Title: nuf2 (Kinetochore protein Nuf2), Danio rerio

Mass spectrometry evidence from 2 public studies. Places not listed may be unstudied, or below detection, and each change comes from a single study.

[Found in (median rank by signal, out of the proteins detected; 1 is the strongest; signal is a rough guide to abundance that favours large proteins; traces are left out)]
• embryo  rank 2000 of 3800 (1 study)

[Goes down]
• day 14 (stationary phase) vs day 8 (exponential phase) [zebrafish PAC2 embryonic cell line cultured cells]: quantified only in day 8 (n=4)
• day 28 (late stationary phase) vs day 4 (early exponential phase) [zebrafish PAC2 embryonic cell line cultured cells]: quantified only in day 4 (n=3)
• day 18 (early stationary phase) vs day 7 (mid-exponential phase) [zebrafish PAC2 embryonic cell line cultured cells]: quantified only in day 7 (n=3)